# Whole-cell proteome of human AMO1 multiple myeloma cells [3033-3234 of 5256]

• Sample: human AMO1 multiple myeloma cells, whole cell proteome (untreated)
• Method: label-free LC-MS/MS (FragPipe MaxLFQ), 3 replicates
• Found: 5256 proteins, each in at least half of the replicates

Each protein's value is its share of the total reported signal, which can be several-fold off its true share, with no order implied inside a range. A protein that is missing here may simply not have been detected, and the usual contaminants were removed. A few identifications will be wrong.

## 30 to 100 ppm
gene_name	description
ABCF3	ATP-binding cassette sub-family F member 3
AFG2A	ATPase family gene 2 protein homolog A
ALDH5A1	Succinate-semialdehyde dehydrogenase, mitochondrial
AP2S1	AP-2 complex subunit sigma
ARID3B	AT-rich interactive domain-containing protein 3B
ARL14EP	ARL14 effector protein
ARMC6	Armadillo repeat-containing protein 6
ARMCX3	Armadillo repeat-containing X-linked protein 3
ARPC1A	Actin-related protein 2/3 complex subunit 1A
ATAD1	Outer mitochondrial transmembrane helix translocase
ATP6AP1	V-type proton ATPase subunit S1
ATP6AP2	Renin receptor
ATP6V0D1	V-type proton ATPase subunit d 1
AVEN	Cell death regulator Aven
BAG3	BAG family molecular chaperone regulator 3
BBC3	Bcl-2-binding component 3, isoforms 1/2
BLOC1S1	Biogenesis of lysosome-related organelles complex 1 subunit 1
BORCS6	BLOC-1-related complex subunit 6
BORCS8	BLOC-1-related complex subunit 8
BPNT1	3'(2'),5'-bisphosphate nucleotidase 1
BPTF	Nucleosome-remodeling factor subunit BPTF
BRK1	Protein BRICK1
BRMS1	Breast cancer metastasis-suppressor 1
BYSL	Bystin
C17orf75	Protein Njmu-R1
C3orf38	Uncharacterized protein C3orf38
C5orf22	UPF0489 protein C5orf22
CARMIL2	Capping protein, Arp2/3 and myosin-I linker protein 2
CARS2	Probable cysteine--tRNA ligase, mitochondrial
CBR4	3-oxoacyl-[acyl-carrier-protein] reductase
CCDC97	Coiled-coil domain-containing protein 97
CCM2	Cerebral cavernous malformations 2 protein
CCNK	Cyclin-K
CDC73	Parafibromin
CEPT1	Choline/ethanolaminephosphotransferase 1
CERT1	Ceramide transfer protein
CETN3	Centrin-3
CIAO1	Probable cytosolic iron-sulfur protein assembly protein CIAO1
CNTNAP1	Contactin-associated protein 1
COG5	Conserved oligomeric Golgi complex subunit 5
COQ3	Ubiquinone biosynthesis O-methyltransferase, mitochondrial
COQ5	2-methoxy-6-polyprenyl-1,4-benzoquinol methylase, mitochondrial
COQ8A	Atypical kinase COQ8A, mitochondrial
COX19	Cytochrome c oxidase assembly protein COX19
CRTC2	CREB-regulated transcription coactivator 2
DBR1	Lariat debranching enzyme
DCAF13	DDB1- and CUL4-associated factor 13
DCTD	Deoxycytidylate deaminase
DGUOK	Deoxyguanosine kinase, mitochondrial
DHX16	Pre-mRNA-splicing factor ATP-dependent RNA helicase DHX16
DLGAP4	Disks large-associated protein 4
DNAJB6	DnaJ homolog subfamily B member 6
DNAJC19	Mitochondrial import inner membrane translocase subunit TIM14
DUSP12	Dual specificity protein phosphatase 12
DYNC1LI2	Cytoplasmic dynein 1 light intermediate chain 2
DYNLL2	Dynein light chain 2, cytoplasmic
DYNLT3	Dynein light chain Tctex-type 3
EDC3	Enhancer of mRNA-decapping protein 3
EED	Polycomb protein EED
EHD4	EH domain-containing protein 4
EML3	Echinoderm microtubule-associated protein-like 3
ETV6	Transcription factor ETV6
EXOSC3	Exosome complex component RRP40
FDX2	Ferredoxin-2, mitochondrial
FNDC3B	Fibronectin type III domain-containing protein 3B
GCA	Grancalcin
GCAT	2-amino-3-ketobutyrate coenzyme A ligase, mitochondrial
GEMIN2	Gem-associated protein 2
GEMIN5	Gem-associated protein 5
GLA	Alpha-galactosidase A
GNL1	Guanine nucleotide-binding protein-like 1
GOPC	Golgi-associated PDZ and coiled-coil motif-containing protein
GPD1L	Glycerol-3-phosphate dehydrogenase 1-like protein
GRK6	G protein-coupled receptor kinase 6
HGS	Hepatocyte growth factor-regulated tyrosine kinase substrate
HK2	Hexokinase-2
HPDL	4-hydroxyphenylpyruvate dioxygenase-like protein
HPF1	Histone PARylation factor 1
HSPA4L	Heat shock 70 kDa protein 4L
HYCC1	Hyccin
INIP	SOSS complex subunit C
IRF2BP1	Interferon regulatory factor 2-binding protein 1
ISG20	Interferon-stimulated gene 20 kDa protein
JMJD6	Bifunctional arginine demethylase and lysyl-hydroxylase JMJD6
KDELR1	ER lumen protein-retaining receptor 1
KIF21A	Kinesin-like protein KIF21A
KLHDC4	Kelch domain-containing protein 4
KXD1	KxDL motif-containing protein 1
LETMD1	LETM1 domain-containing protein 1
LTN1	E3 ubiquitin-protein ligase listerin
LYN	Tyrosine-protein kinase Lyn
MAD1L1	Mitotic spindle assembly checkpoint protein MAD1
MAGED2	Melanoma-associated antigen D2
MB21D2	Nucleotidyltransferase MB21D2
MED10	Mediator of RNA polymerase II transcription subunit 10
MED8	Mediator of RNA polymerase II transcription subunit 8
MIOS	GATOR2 complex protein MIOS
MRPL11	Large ribosomal subunit protein uL11m
MRPL23	Large ribosomal subunit protein uL23m
MRPL30	Large ribosomal subunit protein uL30m
MRPL42	Large ribosomal subunit protein mL42
MRPL51	Large ribosomal subunit protein mL51
MRPL9	Large ribosomal subunit protein bL9m
MRPS24	Small ribosomal subunit protein uS3m
MT-ND1	NADH-ubiquinone oxidoreductase chain 1
MTFP1	Mitochondrial fission process protein 1
MZT1	Mitotic-spindle organizing protein 1
NCBP2	Nuclear cap-binding protein subunit 2
NCBP3	Nuclear cap-binding protein subunit 3
NCKAP1L	Nck-associated protein 1-like
NDE1	Nuclear distribution protein nudE homolog 1
NDUFAF7	Protein arginine methyltransferase NDUFAF7, mitochondrial
NELFA	Negative elongation factor A
NFATC2	Nuclear factor of activated T-cells, cytoplasmic 2
NFATC2IP	NFATC2-interacting protein
NFYC	Nuclear transcription factor Y subunit gamma
NMNAT1	Nicotinamide/nicotinic acid mononucleotide adenylyltransferase 1
NSL1	Kinetochore-associated protein NSL1 homolog
NSMCE4A	Non-structural maintenance of chromosomes element 4 homolog A
NT5DC2	5'-nucleotidase domain-containing protein 2
ORC2	Origin recognition complex subunit 2
PIK3CA	Phosphatidylinositol 4,5-bisphosphate 3-kinase catalytic subunit alpha isoform
PIP4K2C	Phosphatidylinositol 5-phosphate 4-kinase type-2 gamma
PKN1	Serine/threonine-protein kinase N1
PLEKHO2	Pleckstrin homology domain-containing family O member 2
PMF1	Polyamine-modulated factor 1
POLD1	DNA polymerase delta catalytic subunit
POLR1B	DNA-directed RNA polymerase I subunit RPA2
POR	NADPH--cytochrome P450 reductase
PPM1F	Protein phosphatase 1F
PPP1R11	E3 ubiquitin-protein ligase PPP1R11
PPP6R2	Serine/threonine-protein phosphatase 6 regulatory subunit 2
PPTC7	Protein phosphatase PTC7 homolog
PTK2B	Protein-tyrosine kinase 2-beta
PTPMT1	Phosphatidylglycerophosphatase and protein-tyrosine phosphatase 1
PTPN1	Tyrosine-protein phosphatase non-receptor type 1
PUDP	Pseudouridine-5'-phosphatase
QRICH1	Transcriptional regulator QRICH1
RAB22A	Ras-related protein Rab-22A
RABEP1	Rab GTPase-binding effector protein 1
RABGGTB	Geranylgeranyl transferase type-2 subunit beta
RANBP9	Ran-binding protein 9
RAP1A	Ras-related protein Rap-1A
RBBP6	E3 ubiquitin-protein ligase RBBP6
RBM19	Probable RNA-binding protein 19
RBM27	RNA-binding protein 27
RCL1	RNA 3'-terminal phosphate cyclase-like protein
RHOT1	Mitochondrial Rho GTPase 1
RNASET2	Ribonuclease T2
RRP15	RRP15-like protein
RUFY3	Protein RUFY3
RYBP	RING1 and YY1-binding protein
SCAF1	Splicing factor, arginine/serine-rich 19
SCARB1	Scavenger receptor class B member 1
SDHC	Succinate dehydrogenase cytochrome b560 subunit, mitochondrial
SERINC1	Serine incorporator 1
SIRT2	NAD-dependent protein deacetylase sirtuin-2
SLC12A4	Solute carrier family 12 member 4
SLC4A7	Sodium bicarbonate cotransporter 3
SMAP1	Stromal membrane-associated protein 1
SNF8	Vacuolar-sorting protein SNF8
SNX27	Sorting nexin-27
SRP19	Signal recognition particle 19 kDa protein
SRSF8	Serine/arginine-rich splicing factor 8
STAMBP	STAM-binding protein
STAT6	Signal transducer and activator of transcription 6
SUN1	SUN domain-containing protein 1
SYNE1	Nesprin-1
TAF10	Transcription initiation factor TFIID subunit 10
TBC1D9B	TBC1 domain family member 9B
TBCC	Tubulin-specific chaperone C
TBCE	Tubulin-specific chaperone E
TEFM	Transcription elongation factor, mitochondrial
TEX264	Testis-expressed protein 264
TNFAIP3	Tumor necrosis factor alpha-induced protein 3
TOR1A	Torsin-1A
TRIM56	E3 ubiquitin-protein ligase TRIM56
TXLNG	Gamma-taxilin
TXNRD2	Thioredoxin reductase 2, mitochondrial
TYMP	Thymidine phosphorylase
UBE2E2	Ubiquitin-conjugating enzyme E2 E2
UBE2H	Ubiquitin-conjugating enzyme E2 H
UBE2Z	Ubiquitin-conjugating enzyme E2 Z
USP11	Ubiquitin carboxyl-terminal hydrolase 11
UTP6	U3 small nucleolar RNA-associated protein 6 homolog
UXT	Protein UXT
VAMP4	Vesicle-associated membrane protein 4
VAT1	Synaptic vesicle membrane protein VAT-1 homolog
VIRMA	Protein virilizer homolog
VTI1A	Vesicle transport through interaction with t-SNAREs homolog 1A
WBP4	WW domain-binding protein 4
WIZ	Protein Wiz
WNK1	Serine/threonine-protein kinase WNK1
XPNPEP3	Xaa-Pro aminopeptidase 3
YEATS4	YEATS domain-containing protein 4
YME1L1	ATP-dependent zinc metalloprotease YME1L1
ZDBF2	DBF4-type zinc finger-containing protein 2
ZKSCAN1	Zinc finger protein with KRAB and SCAN domains 1
ZNF143	Zinc finger protein 143
ZNF148	Zinc finger protein 148
ZNF281	Zinc finger protein 281
ZW10	Centromere/kinetochore protein zw10 homolog